## PA2530 Metalloprotease TldD/E C-terminal domain-containing protein in Pseudomonas aeruginosa [Q9I0V3]

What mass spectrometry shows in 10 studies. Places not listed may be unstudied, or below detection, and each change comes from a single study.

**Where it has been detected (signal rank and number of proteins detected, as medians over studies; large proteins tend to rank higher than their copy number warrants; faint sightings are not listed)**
  cultured cells  #1300 of 3100 (8 studies, middle half 1100 to 1400)
  cultured cells (Pseudomonas aeruginosa with Pseudomonas phage phiKZ)  #1400 of 3000 (2 studies, 1100 to 1700)
  cultured cells (Pseudomonas aeruginosa with Pseudomonas phage WCHPA-P1)  #1800 of 3400 (1 study)

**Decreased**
  carbenicillin (4 h) vs untreated 4 h control [Pseudomonas aeruginosa clinical isolate LESB58 grown in cation-adjusted Mueller-Hinton broth]: 1.5-fold (n=4)